Homo sapiens cDNA FLJ54776, highly similar to Cell division control protein 42 homolog (B4E1U9)

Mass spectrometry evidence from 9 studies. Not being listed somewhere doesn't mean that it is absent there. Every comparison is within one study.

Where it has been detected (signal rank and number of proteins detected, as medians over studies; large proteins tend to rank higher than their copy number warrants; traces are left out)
- hTERT-BJ-5ta fibroblasts [rank 350 of 2300 (1 study)]
- T2 cells [rank 500 of 4700 (1 study)]
- craniopharyngioma [rank 540 of 5300 (1 study)]
- coronary artery smooth muscle cells [rank 500 of 3600 (2 studies, 490 to 510)]
- mitral valve [rank 390 of 780 (1 study)]

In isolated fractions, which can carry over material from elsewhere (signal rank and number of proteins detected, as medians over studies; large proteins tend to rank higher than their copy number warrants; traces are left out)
- monocyte-derived macrophages, cell surface [rank 160 of 890 (1 study)]

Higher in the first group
- day 12 of hepatogenic differentiation vs day 0 undifferentiated, in human induced pluripotent stem cells undergoing hepatogenic differentiation: 2x (n=4)
- day 12 of HC3X differentiation vs day 0 undifferentiated, in human induced pluripotent stem cells undergoing hepatogenic differentiation: 1.8x (n=4)
- day 20 of HC3X differentiation vs day 0 undifferentiated, in human induced pluripotent stem cells undergoing hepatogenic differentiation: 2x (n=4)

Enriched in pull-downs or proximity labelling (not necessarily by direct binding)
- TLR7 probe vs IgG control, in streptavidin pull-downs of cell-surface proximity-labelled human MEL562 melanoma cells: 5.6x (n=3)